SM 18:1;O2/22:6

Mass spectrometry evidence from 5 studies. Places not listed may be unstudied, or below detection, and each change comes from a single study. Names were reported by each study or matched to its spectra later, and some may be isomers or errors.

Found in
- esophagus (Homo sapiens)  1 study
- blood serum (Mus musculus)  1 study
- liver (Mus musculus)  1 study
- liver tumor (Mus musculus)  1 study
- spleen (Myotis lucifugus)  1 study
- spleen (Myotis lucifugus with Pseudogymnoascus destructans)  1 study

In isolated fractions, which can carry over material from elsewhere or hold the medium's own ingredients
- SH-SY5Y cells, endolysosomes (Homo sapiens)  1 study

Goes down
- deoxycholic acid in drinking water vs plain water, both on chow diet [serum of adult male C57BL/6 mice]: 1.6-fold (n=11)
- esophageal adenocarcinoma vs healthy normal esophagus [esophageal biopsy tissue from patients]: 2.1-fold (n=10)
- tumor vs adjacent liver, high fat diet with diethylnitrosamine [hepatocellular carcinoma tumor tissue of adult male C57BL/6N mice vs liver of adult male C57BL/6N mice]: 3.5-fold (n=4)